# Phospholipid-transporting ATPase (Atp11c) in Rattus norvegicus

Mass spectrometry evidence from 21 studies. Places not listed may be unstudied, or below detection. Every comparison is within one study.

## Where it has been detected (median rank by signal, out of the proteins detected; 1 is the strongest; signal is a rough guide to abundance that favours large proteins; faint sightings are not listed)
• liver — no. 1100 of 3600 (8 studies, middle half 680 to 1200)
• biotube graft — no. 820 of 1600 (1 study)
• R28 cells — no. 1700 of 4200 (1 study)
• primary hepatocytes — no. 1300 of 2200 (1 study)
• Sertoli cells — no. 2000 of 4400 (1 study)
• kidney — no. 2900 of 7600 (2 studies, 2800 to 3000)
• glomerulus — no. 3000 of 6200 (1 study)
• bone marrow mesenchymal stromal cells — no. 3300 of 7300 (1 study)
• spermatids — no. 2900 of 4200 (1 study)
• spermatocytes — no. 3000 of 4300 (1 study)
• cultured neuronal cells — no. 3600 of 6300 (1 study)
• neurointermediate lobe of pituitary — no. 4000 of 7400 (2 studies, 3500 to 4600)
• kidney tubules — no. 3900 of 5900 (1 study)
• frontal cortex — no. 4300 of 6700 (1 study)

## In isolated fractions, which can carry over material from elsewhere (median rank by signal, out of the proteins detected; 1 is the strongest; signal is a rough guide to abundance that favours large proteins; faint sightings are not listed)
• L6 myoblasts, membranes — no. 660 of 6200 (1 study)
• liver, microsomes — no. 1100 of 5400 (1 study)

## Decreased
• 3 days of differentiation vs undifferentiated myoblasts — membrane-enriched fraction of rat L6 myoblast cell line differentiated into myotubes — 1.8-fold (n=3)
• 7-day myotubes vs undifferentiated myoblasts — membrane-enriched fraction of rat L6 myoblast cell line differentiated into myotubes — 2.9-fold (n=3)
• pregnancy (day 18 of gestation) vs non-pregnant — liver of adult female Wistar rats — 1.5-fold (n=7)

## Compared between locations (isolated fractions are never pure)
• tubules vs glomeruli, after ex vivo perifusion — Rattus norvegicus — 2.3-fold lower (n=3)